**VPS13D – Intermembrane lipid transfer protein VPS13D in Homo sapiens**

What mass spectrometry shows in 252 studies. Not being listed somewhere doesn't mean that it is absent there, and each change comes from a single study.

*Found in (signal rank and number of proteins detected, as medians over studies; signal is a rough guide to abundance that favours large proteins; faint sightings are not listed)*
right atrial appendage	rank 350 of 3900 (1 study)
prefrontal cortex	rank 800 of 5000 (2 studies, 780 to 820)
JJN-3 cells	rank 1200 of 8400 (1 study)
THP-1 macrophages (Homo sapiens with Vaccinia virus)	rank 1300 of 7200 (1 study)
white matter	rank 990 of 4100 (2 studies, 860 to 1100)
anterior lens capsule	rank 1100 of 5500 (1 study)
bronchial epithelial cells (Homo sapiens with Severe acute respiratory syndrome-related coronavirus)	rank 1100 of 5400 (1 study)
bronchial epithelial cells	rank 1300 of 5500 (1 study)
articular chondrocytes	rank 1500 of 7200 (1 study)
SK-BR-3 cells	rank 1300 of 5600 (1 study)
D283 Med cells	rank 1800 of 9600 (1 study)
lung tumor	rank 1800 of 6800 (2 studies, 1300 to 2300)
high-grade glioma	rank 1500 of 4600 (1 study)
visceral adipose tissue	rank 1100 of 2300 (1 study)
NCI-H929 cells	rank 2300 of 8500 (1 study)
colon organoids	rank 1400 of 3300 (1 study)
mammary xenograft tumor (Homo sapiens with Mus musculus)	rank 2300 of 8100 (1 study)
skeletal muscle fibers	rank 1300 of 2400 (3 studies, 830 to 1900)
organotypic epidermis	rank 2100 of 6700 (1 study)
bronchial epithelial cells (Homo sapiens with Severe acute respiratory syndrome coronavirus 2)	rank 1900 of 5400 (1 study)
MDA-MB-231-LM2 cells	rank 2000 of 5600 (1 study)
MO3.13 cells	rank 1200 of 2000 (1 study)
myotubes	rank 1800 of 4800 (1 study)
iPSC-derived myoblasts	rank 2000 of 5700 (1 study)
NALM-6 cells	rank 2400 of 8100 (1 study)
KBM-7 cells	rank 2300 of 7500 (1 study)
subcutaneous adipose tissue	rank 1300 of 2200 (1 study)
BT-549 cells	rank 2400 of 7200 (2 studies, 1500 to 3300)
hCMEC/D3 cells	rank 1600 of 3200 (1 study)
VL-17A cells	rank 2200 of 6100 (1 study)
cervical squamous cell carcinoma cells	rank 2300 of 6300 (1 study)
testis	rank 2200 of 5700 (1 study)
HFFF-TERT fibroblasts (Homo sapiens with Human betaherpesvirus 5)	rank 2600 of 7800 (1 study)
CA1 region of hippocampus	rank 2200 of 5300 (1 study)
BT-474 cells	rank 2700 of 7700 (2 studies, 1400 to 4000)
T47D cells	rank 2500 of 6200 (2 studies, 1400 to 3600)
iPSC-derived cortical neurons	rank 2200 of 4600 (1 study)
HPAC cells	rank 1600 of 2400 (1 study)
451Lu cells	rank 2100 of 4000 (1 study)
KYSE-270 cells	rank 3100 of 8300 (1 study)
SUM159PT cells	rank 2700 of 6400 (2 studies, 1800 to 3600)
patient-derived tumoroids	rank 2800 of 6600 (1 study)
Panc 10.05 cells	rank 2600 of 5500 (1 study)
heart left ventricle	rank 2600 of 5500 (3 studies, 570 to 2800)
hippocampus	rank 2500 of 5000 (2 studies, 2100 to 2900)
brain	rank 2500 of 5100 (1 study)
mesenchymal stem cells	rank 2900 of 6900 (2 studies, 2100 to 3800)
SW480 cells	rank 3200 of 7800 (2 studies, 3100 to 3400)
Hs 578T cells	rank 2700 of 5500 (1 study)
SaOS-2 cells	rank 3100 of 7000 (1 study)
synovial membrane	rank 3100 of 7000 (1 study)
iPSC-derived retinal pigment epithelium	rank 3300 of 7600 (1 study)
MEL202 R625G-DEG cells	rank 3400 of 7900 (1 study)
A375 cells	rank 3200 of 6800 (3 studies, 2400 to 5100)
cultured breast cell line	rank 3200 of 6900 (1 study)
perirhinal cortex	rank 2800 of 4900 (1 study)
LS180 cells	rank 4200 of 11000 (1 study)
ARPE-19 cells	rank 3600 of 8300 (1 study)
MEG-01 cells	rank 3400 of 7400 (1 study)
blood platelets	rank 2600 of 4100 (1 study)
cultured adipocytes	rank 3200 of 6000 (1 study)
entorhinal cortex	rank 2900 of 4800 (1 study)
RKO cells	rank 3400 of 6700 (2 studies, 2400 to 4400)
MDA-MB-468 cells	rank 3800 of 8200 (2 studies, 1900 to 5700)
HT-29 cells	rank 3600 of 7500 (3 studies, 3000 to 5600)
temporal cortex	rank 3100 of 5300 (1 study)
CD34+ hematopoietic stem/progenitor cells	rank 3500 of 7000 (1 study)
induced pluripotent stem cells	rank 4000 of 8800 (2 studies, 3900 to 4100)
embryoid bodies	rank 4200 of 9500 (1 study)
VCaP cells	rank 3600 of 7100 (1 study)
cerebral cortex	rank 3200 of 5600 (3 studies, 3100 to 3800)
kidney tubular epithelial cells	rank 4200 of 9200 (1 study)
MM.1S cells	rank 3800 of 7600 (2 studies, 3300 to 4400)
BeWo b30 cells	rank 2800 of 4000 (1 study)
differentiated neural progenitor cells	rank 3400 of 5900 (1 study)
liver	rank 3500 of 6000 (6 studies, 1700 to 3700)
22Rv1 cells	rank 3800 of 7300 (1 study)
A549-hACE2 cells (Homo sapiens with Severe acute respiratory syndrome coronavirus 2)	rank 3700 of 6700 (1 study)
colorectal tumor	rank 4500 of 10000 (1 study)
1321N1 cells	rank 4700 of 11000 (1 study)
MDA-MB-231 cells	rank 3700 of 6700 (6 studies, 2000 to 6600)
right atrium	rank 3300 of 5200 (1 study)
A549-hACE2 cells	rank 3700 of 6700 (1 study)
T-ALL cells	rank 3900 of 7500 (1 study)
MCF10A cells	rank 3900 of 7400 (3 studies, 1600 to 4200)
retinal pigment epithelium	rank 3900 of 7100 (1 study)
prostate cancer organoids	rank 3900 of 7100 (1 study)
Jurkat cells	rank 4200 of 8400 (2 studies, 3800 to 4600)
RC-K8 cells	rank 4100 of 7800 (1 study)
urothelial cells	rank 4000 of 7500 (1 study)
Ewing sarcoma cells	rank 4000 of 7300 (1 study)
substantia nigra	rank 3400 of 5200 (1 study)
MCF7 cells	rank 3900 of 6900 (7 studies, 770 to 5100)
kidney cortex	rank 3700 of 6200 (1 study)
urothelial cells (Homo sapiens with BK polyomavirus)	rank 4100 of 7500 (1 study)
SK-N-BE(2) cells	rank 3700 of 6000 (1 study)
cortical organoids	rank 3500 of 5400 (2 studies, 3300 to 3700)
SH-SY5Y cells	rank 4300 of 8100 (8 studies, middle half 2900 to 5100)
SW1990 cells	rank 4000 of 7000 (1 study)
SD-1 cells	rank 3600 of 5700 (1 study)
DAOY cells	rank 4000 of 7000 (1 study)
MIA PaCa-2 cells	rank 4000 of 7000 (1 study)
TEX cells	rank 4000 of 6800 (1 study)
fibroblasts (Homo sapiens with human cytomegalovirus)	rank 3900 of 6600 (1 study)
HaCaT cells	rank 4400 of 8400 (3 studies, 4400 to 4900)
A549 cells (Homo sapiens with Influenza A virus)	rank 4500 of 8800 (2 studies, 3900 to 5200)
KM12 cells	rank 4000 of 6700 (1 study)
GAMG cells	rank 4100 of 7000 (2 studies, 3900 to 4200)
kidney tubulointerstitium	rank 4000 of 6800 (1 study)
SK-MEL-28 cells	rank 5100 of 11000 (1 study)
H4 cells	rank 3500 of 5100 (1 study)
valve interstitial cells	rank 4300 of 7600 (1 study)
tumor	rank 4000 of 6200 (1 study)
MCF7 and T47D cells	rank 4300 of 7400 (1 study)
HEK293 cells	rank 4400 of 7600 (8 studies, middle half 3000 to 4700)
ovarian tumor	rank 4300 of 7300 (1 study)
HEK293T cells	rank 4500 of 7800 (8 studies, middle half 3500 to 5000)
HT-1080 cells	rank 4800 of 8900 (1 study)
A549 cells	rank 4900 of 9300 (3 studies, 930 to 5000)
HFFF2 cells (Homo sapiens with Human betaherpesvirus 5)	rank 4200 of 6800 (1 study)
melanoma cells	rank 4400 of 7400 (1 study)
SNU-C5 cells (Homo sapiens with Escherichia coli)	rank 4900 of 9100 (1 study)
U251 cells	rank 3800 of 5400 (1 study)
monocyte-derived macrophages	rank 3900 of 5700 (1 study)
iPSC-derived neuronal cells	rank 4500 of 7600 (1 study)
renal proximal tubular epithelial cells	rank 4500 of 7500 (1 study)
HCT116 cells	rank 4200 of 6700 (5 studies, 3600 to 5100)
U-87 MG cells	rank 4400 of 7400 (1 study)
kidney	rank 4200 of 6400 (1 study)
LNCaP AI cells	rank 4300 of 6700 (1 study)
SNU-C5 cells	rank 4700 of 8000 (1 study)
OVCAR-8 cells	rank 4100 of 6000 (1 study)
HepG2 cells	rank 4600 of 7800 (7 studies, 740 to 5200)
Ramos cells	rank 4300 of 6600 (1 study)
OCI-Ly1 cells	rank 4700 of 7900 (1 study)
Huh7 cells	rank 5500 of 11000 (1 study)
iPSC-derived neurons	rank 4600 of 7500 (2 studies, 3600 to 5700)
U2OS cells	rank 4900 of 8300 (4 studies, 4100 to 6000)
renal proximal tubular epithelial cells (Homo sapiens with BK polyomavirus)	rank 4600 of 7500 (1 study)
enteroids	rank 4300 of 6300 (1 study)
lentoid bodies	rank 5000 of 8700 (1 study)
HaCaT cells (Homo sapiens with Human alphaherpesvirus 1)	rank 4400 of 6600 (1 study)
hTERT RPE-1 cells	rank 4600 of 7100 (1 study)
left ventricle	rank 4500 of 6700 (2 studies, 3900 to 5000)
GP2d cells	rank 4500 of 6700 (1 study)
K562 cells	rank 4700 of 7500 (8 studies, middle half 3200 to 5000)
WM239A cells	rank 4700 of 7200 (1 study)
lung	rank 5500 of 9800 (2 studies, 5300 to 5600)
MD55A3 cells	rank 4900 of 7700 (1 study)
fibroblasts (Homo sapiens with Human betaherpesvirus 5)	rank 4700 of 6900 (1 study)
A-498 cells	rank 4900 of 7400 (1 study)
pancreatic tumor	rank 5300 of 8200 (2 studies, 5200 to 5300)
placenta barrier model	rank 4900 of 7000 (1 study)
1BR3-hTERT cells	rank 5000 of 7400 (1 study)
glioblastoma	rank 5400 of 8300 (2 studies, 4300 to 6500)
foreskin fibroblasts	rank 5600 of 9000 (1 study)
embryonic stem cells	rank 5600 of 9000 (3 studies, 3900 to 5800)
iPSC-derived macrophages	rank 5700 of 9100 (1 study)
U937 cells	rank 5100 of 7300 (1 study)
LNCaP cells	rank 5600 of 8800 (1 study)
PC-3 cells	rank 5200 of 7600 (3 studies, 4200 to 5400)
NCI-H660 cells	rank 5900 of 9500 (1 study)
iPSC-derived neural cells	rank 5500 of 8300 (1 study)
cultured cancer cells	rank 5600 of 8300 (1 study)
medulloblastoma	rank 5600 of 8200 (1 study)
BT-20 cells	rank 5600 of 8100 (1 study)
medulloblastoma tumor	rank 5700 of 8300 (1 study)
HMC3 cells	rank 5700 of 8200 (1 study)
KCNR cells	rank 6000 of 8700 (1 study)
lymphoma cell lines	rank 6200 of 9100 (1 study)
Mast97 cells	rank 6100 of 8700 (1 study)
Merkel cell carcinoma xenograft tumor (Homo sapiens with Mus musculus)	rank 6900 of 11000 (1 study)

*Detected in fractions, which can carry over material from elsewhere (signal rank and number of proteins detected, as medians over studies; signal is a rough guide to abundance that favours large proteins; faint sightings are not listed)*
angular gyrus, sarkosyl-insoluble fraction	rank 380 of 7500 (1 study)
MDA-MB-231 cells, mitochondria	rank 360 of 2100 (1 study)
MCF-12F cells, mitochondria	rank 520 of 2100 (1 study)
retinal pigment epithelium, mitochondria-enriched fraction	rank 740 of 4100 (1 study)
cerebral cortex, synaptoneurosomes	rank 850 of 5400 (1 study)
brain white matter, myelin	rank 1100 of 4600 (1 study)
spinal cord, synaptoneurosomes	rank 1600 of 5500 (1 study)

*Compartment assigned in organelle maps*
nucleus	U2OS cells
golgi apparatus	HEK293 cells
mitochondrion	iNeurons
cytosol	A549 cells

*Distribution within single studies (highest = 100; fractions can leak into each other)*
pleura cancer cell lines 100, thyroid cancer cells 59, stomach cancer cell lines 58, central nervous system cancer cell lines 57, down to endometrium cancer cell lines 40
SK-BR-3 cells 100, HCC70 cells 74, BT-549 cells 68, LCC2 cells 68, down to HCC1937 cells 52
HCC1419 cells 100, T47D cells 84, MDA-MB-157 cells 61, HCC38 cells 52, down to CAL-51 cells 38
HT-29 cells 100, induced pluripotent stem cells 34, RKO cells 10
KYSE-270 cells 100, TT cells 7, COR-L24 cells 6, SU.86.86 cells 4
Panc 10.05 cells 100, SW1990 cells 41, MIA PaCa-2 cells 19, PANC-1 cells 17, down to AsPC-1 cells 2
MDA-MB-231 cells mitochondria 100, MCF-12F cells mitochondria 66, T47D cells mitochondria 24
fractions of HEK293T cells: REEP5-positive ER membrane vesicles 100, microsomes 5, whole 3

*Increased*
6 Gy irradiation (48 h) vs untreated, in PBRM1 knockout cells — human 1BR3-hTERT immortalized fibroblasts — 1.5x (n=2)
22Rv1 prostate cancer cells vs benign RWPE-1 cells, both in MEM — human 22Rv1 prostate cancer cells vs human RWPE-1 benign prostate epithelial cells — 1.6x (n=3)
cortical organoids (IDMA medium) vs undifferentiated iPSCs — 10-week cortical organoids differentiated from human induced pluripotent stem cells vs human induced pluripotent stem cells (UCLiOO017-A-1 line) — 3.4x (n=3)
cortical organoids (BrainPhys medium) vs undifferentiated iPSCs — 10-week cortical organoids differentiated from human induced pluripotent stem cells vs human induced pluripotent stem cells (UCLiOO017-A-1 line) — 3x (n=3)
14 days of differentiation (PBS) vs undifferentiated — human neural stem cells differentiated in culture for 14 days vs human neural stem cells in culture — 1.5x (n=3)
TGFB1 (10 ng/mL, 48 h) vs untreated — human HCCLM3 hepatocellular carcinoma cells — 4.5x (n=3)
E326K GCase overexpression vs empty vector — human Flp-In T-REx HEK293 cells inducibly expressing V5-FLAG-tagged GCase or empty vector — 1.4x (n=2)
BI03058451 (1 µM, 24 h) vs DMSO — human HEK293 cells — 1.4x (n=3)
cycloheximide (100 µg/ml, 24 h) vs DMSO — human HEK293 cells — 1.5x (n=3)
CC-885 (1 µM, 24 h) vs DMSO — human HEK293 cells — 1.4x (n=3)
Ngn2-induced neurons (18 days) vs hiPSCs — human hiPSC-derived Ngn2-induced neurons vs human hiPSCs — 4.2x (n=2)
day 17 of differentiation vs day 0 — human induced pluripotent stem cells differentiated into keratinocytes in culture — 1.6x (n=5)
day 13 of differentiation vs day 0 iPSCs — human Ff-I01 iPSCs differentiated into hepatocyte-like cells in 2D culture — 1.9x (n=3)
day 21 of differentiation vs day 0 iPSCs — human Ff-I01 iPSCs differentiated into hepatocyte-like cells in 2D culture — 1.9x (n=3)
ATP6V1E1 knockdown vs non-targeting control — lysosomes isolated by Lyso-IP from human K562 CRISPRi cells (total lysosomal extract) — 1.6x (n=3)
long-term estrogen-deprived (LTED) cells in their own estrogen-free medium vs parental cells in normal medium — human MCF7 breast cancer cells — 1.7x (n=3)
day 59 duct-like organoids vs day 13 pancreatic progenitors — pancreatic cells differentiated in vitro from human embryonic stem cell line HUES8 — 1.8x (n=3)
PC3 prostate cancer cells vs benign RWPE-1 cells, both in MEM — human PC3 prostate cancer cells vs human RWPE-1 benign prostate epithelial cells — 1.5x (n=3)
day 3 vs day 0 of neuronal induction, 2D culture — human ReNcell neural stem cells differentiated into neurons — 1.5x (n=2)
day 8 vs day 0 of neuronal induction, 2D culture — human ReNcell neural stem cells differentiated into neurons — 2x (n=2)
day 18 vs day 0 of neuronal induction, 2D culture — human ReNcell neural stem cells differentiated into neurons — 2x (n=2)
day 3 vs day 0 of neuronal induction, 3D culture — human ReNcell neural stem cells differentiated into neurons — 1.5x (n=2); this study has 2 more such comparisons
palbociclib 6 days vs 2 days — human RPE1 cells arrested in G1 with palbociclib — 1.5x (n=3)
differentiated vs undifferentiated, wild type — human SH-SY5Y neuroblastoma cells — 2x (n=3)
differentiation for 10 days vs undifferentiated, wild type — human SH-SY5Y neuroblastoma cells — 1.8x (n=3)
SW620 vs SW480 cells — human SW620 colorectal adenocarcinoma cells vs human SW480 colorectal adenocarcinoma cells — 1.5x (n=3)

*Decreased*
riboflavin-deficient vs 1 µM riboflavin medium, 144 h — human A375 melanoma cells — 1.6x (n=5)
EBV infection (4 days) vs uninfected — primary B cells isolated from human peripheral blood and cultured — 1.4x (n=3)
EBV infection (7 days) vs uninfected — primary B cells isolated from human peripheral blood and cultured — 1.6x (n=3)
trastuzumab-resistant vs parental — human BT-474 breast cancer cells — 4.3x
day 43 vs day 0 of differentiation — human cerebral organoids derived from stem cells — 1.6x (n=4)
polychromatophilic stage vs late basophilic stage — FACS-sorted erythroid cells from in vitro differentiation of human CD34+ hematopoietic stem and progenitor cells — 1.6x (n=4)
cerebral amyloid angiopathy vs non-demented controls (Braak 0-3) — frontal cortex tissue homogenates from human donors — 1.8x (n=5)
CB039 (24 h) vs DMSO — human HCT-116 colon cancer cells — 1.5x (n=4)
DMAG-17 (3 days) vs untreated — proliferative early-passage human IMR90 lung fibroblasts — 1.9x (n=3)
day 4 vs day 0 of neuronal differentiation — H9 human embryonic stem cells differentiating into induced neurons by NGN2 induction — 1.5x (n=2)
day 6 vs day 0 of neuronal differentiation — H9 human embryonic stem cells differentiating into induced neurons by NGN2 induction — 1.8x (n=2)
day 8 vs day 0 of neuronal differentiation — H9 human embryonic stem cells differentiating into induced neurons by NGN2 induction — 1.9x (n=2)
day 10 vs day 0 of neuronal differentiation — H9 human embryonic stem cells differentiating into induced neurons by NGN2 induction — 1.9x (n=2)
day 12 vs day 0 of neuronal differentiation — H9 human embryonic stem cells differentiating into induced neurons by NGN2 induction — 1.9x (n=2)
iPSC 201B7 vs parental dermal fibroblasts — human induced pluripotent stem cells 201B7 vs human dermal fibroblasts HDF1388 in culture — 1.7x (n=3)
day 7 of neuronal differentiation vs undifferentiated iPSCs — human KOLF2.1J iPSCs differentiated into neurons in culture — 1.9x (n=5)
day 10 of neuronal differentiation vs undifferentiated iPSCs — human KOLF2.1J iPSCs differentiated into neurons in culture — 1.6x (n=5)
day 21 of neuronal differentiation vs undifferentiated iPSCs — human KOLF2.1J iPSCs differentiated into neurons in culture — 1.6x (n=5)
day 28 of neuronal differentiation vs undifferentiated iPSCs — human KOLF2.1J iPSCs differentiated into neurons in culture — 1.5x (n=5)
palbociclib alone (enlarged) vs palbociclib plus Torin1 for 6 days — human RPE1 cells arrested in G1 with palbociclib — 1.3x (n=3)
enlarged cells vs contact-inhibited cells, both in palbociclib for 6 days — human RPE1 cells arrested in G1 with palbociclib — 1.4x (n=3)

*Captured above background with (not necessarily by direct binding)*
AFG3L2-His pull-down vs cells without His-tagged bait — anti-His pull-downs from human HEK293T Flp-In T-REx cells after DSP cross-linking and digitonin lysis — 2.5x (n=4)
AFG3L2 E408Q-His pull-down vs cells without His-tagged bait — anti-His pull-downs from human HEK293T Flp-In T-REx cells after DSP cross-linking and digitonin lysis — 2.5x (n=4)
673A-Ald probe pull-down vs DMSO no-probe control — streptavidin pull-downs from human cells with doxycycline-induced NRAS Q61R expression after 14 days of senescence induction — quantified only in 673A-Ald probe (n=4)
OB-b3 probe (1 µM) vs null probe (20 µM) — biotin-azide Neutravidin pull-downs of photo-crosslinked probe-labelled proteins from human SJSA-1 cells — quantified only in OB-b3 probe (n=4)
PP-2 probe (5 µM) vs null probe (20 µM) — biotin-azide Neutravidin pull-downs of photo-crosslinked probe-labelled proteins from human SJSA-1 cells — quantified only in PP-2 probe (n=4)
Env BioID vs negative control — BioID proximity-labelled proteins from human T-REx HEK293 cells — 13x (n=4)
NS2A BioID vs negative control — BioID proximity-labelled proteins from human T-REx HEK293 cells — 17x (n=3)
NS2B BioID vs negative control — BioID proximity-labelled proteins from human T-REx HEK293 cells — 9x (n=4)
NS4A BioID vs negative control — BioID proximity-labelled proteins from human T-REx HEK293 cells — 8.3x (n=4); this study has 2 more such comparisons
APEX2-ULK1-K46I vs APEX2 alone, both tethered to mitochondria — APEX2 proximity-labelling streptavidin pull-downs from human U2OS Flp-In T-REx cells expressing mitochondria-anchored FRB-FIS1 — 3.7x (n=3)

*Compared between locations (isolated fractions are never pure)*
cultured fibroblasts vs cultured keratinocytes — Homo sapiens — 10x higher (n=5)
HT-29 cells vs iPSCs — Homo sapiens — 3x higher (n=3)

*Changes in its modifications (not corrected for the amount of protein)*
S1042 phosphorylation (Q5THJ4): Salmonella infection (30 min) vs uninfected — human HCT116 cells — 1.5x higher (n=3)
S1042 phosphorylation (Q5THJ4): okadaic acid vs untreated — human retinal pigment epithelial cells — 1.4x lower (n=3)
S1042 phosphorylation (Q5THJ4): kinase-dead DYRK1A(K188R)-SFB vs wild-type DYRK1A-SFB overexpression — human RPE-1 retinal pigment epithelial cells — 1.8x lower (n=4)
S1042 phosphorylation (Q5THJ4): 2 µM rosiglitazone vs solvent control — differentiated human SGBS adipocytes at day 12 — 2.3x higher (n=4)
S1138 phosphorylation (Q5THJ4): tamoxifen-resistant (TAMR) vs parental, both serum-starved and unstimulated — human MCF7 breast cancer cells — 4.9x higher (n=3)
S1138 phosphorylation (Q5THJ4): 2 µM rosiglitazone vs solvent control — differentiated human SGBS adipocytes at day 12 — 2.8x higher (n=4)
S1573 phosphorylation (Q5THJ4): 10% serum (10 min) vs untreated — human cardiac myocytes (HCM) in culture — 2.3x lower (n=4)
S1573 phosphorylation (Q5THJ4): 10% serum (10 min) vs untreated — human DLD-1 cells — 3x higher (n=4)
S1699 phosphorylation (Q5THJ4): 4 days vs 0 min of differentiation — human pluripotent stem cells differentiating into cerebral organoids — 1.5x lower (n=4)
S1699 phosphorylation (Q5THJ4): 8 days vs 0 min of differentiation — human pluripotent stem cells differentiating into cerebral organoids — 1.4x lower (n=4)
S1707 phosphorylation (Q5THJ4): 10% serum (10 min) vs untreated — human HepG2 cells — 81x lower (n=4)
S1765 phosphorylation (Q5THJ4): 10% serum (10 min) vs untreated — human HaCaT cells — 3.3x higher (n=4)
S2079 phosphorylation (Q5THJ4): 30 min anti-IgM stimulation vs unstimulated, both with DMSO solvent — human BL-2 Burkitt lymphoma cells — 1.7x higher (n=2)
S2093 phosphorylation (Q5THJ4): vvDD-IL2 vaccinia virus infection vs mock — human PANC-1 pancreatic carcinoma cells — 1.3x higher (n=4)
S2434 phosphorylation (Q5THJ4): 10% serum (10 min) vs untreated — human HaCaT cells — 9.5x higher (n=4)
S2435 phosphorylation (Q5THJ4): vvDD-IL2 vaccinia virus infection vs mock — human PANC-1 pancreatic carcinoma cells — 1.4x lower (n=4)
S2436 phosphorylation (Q5THJ4): 30 min anti-IgM stimulation vs unstimulated, both with DMSO solvent — human BL-2 Burkitt lymphoma cells — 1.6x higher (n=2)
S2455 phosphorylation (Q5THJ4): Prostetin (250 nM, 1 h) vs DMSO, both stimulated with bFGF — human D425 medulloblastoma cells — 1.3x lower (n=3)
S2983 phosphorylation (Q5THJ4): 10% serum (10 min) vs untreated — human MIA PaCa-2 cells — 2.7x higher (n=4)
S2983 phosphorylation (Q5THJ4): 10% serum (10 min) vs untreated — human ML-1 cells — 30x lower (n=4)
S3010 phosphorylation (Q5THJ4): 10% serum (10 min) vs untreated — human BT-474 cells — 11x higher (n=4)
S926 phosphorylation (Q5THJ4): 10% serum (10 min) vs untreated — human HaCaT cells — 15x higher (n=4)
T1761 phosphorylation (Q5THJ4): 10% serum (10 min) vs untreated — human HaCaT cells — 2.8x higher (n=4)
T1761 phosphorylation (Q5THJ4): MRTX1257 (72 h) vs DMSO — human SW837 colorectal cancer cells — 1.8x higher (n=4)
T1761 and/or S1765 phosphorylation (Q5THJ4): CT45 siRNA vs control siRNA, untreated — human 59M ovarian cancer cells — 1.6x lower (n=4)
T1761 and/or S1765 phosphorylation (Q5THJ4): 2 µM rosiglitazone vs solvent control — differentiated human SGBS adipocytes at day 12 — 2.7x higher (n=4)
T1761 and/or S1765 phosphorylation (Q5THJ4): differentiated adipocytes (solvent) vs preadipocytes — differentiated human SGBS adipocytes at day 12 vs human SGBS preadipocytes — 2.7x higher (n=4)